# orf19.4530.1, AMPK1_CBM domain-containing protein in Candida albicans

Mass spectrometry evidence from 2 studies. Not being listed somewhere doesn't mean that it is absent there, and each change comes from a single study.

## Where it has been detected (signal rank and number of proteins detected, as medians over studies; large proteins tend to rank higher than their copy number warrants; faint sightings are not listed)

cultured cells; #980 of 3300 (1 study)
bone marrow-derived macrophages (Mus musculus with Candida albicans); #6100 of 9300 (1 study)

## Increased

Lee medium vs YNB minimal medium, in Candida albicans SC5314 cells: 3.2-fold (n=4)

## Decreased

Spider medium vs YNB minimal medium, in Candida albicans SC5314 cells: 2.3-fold (n=4)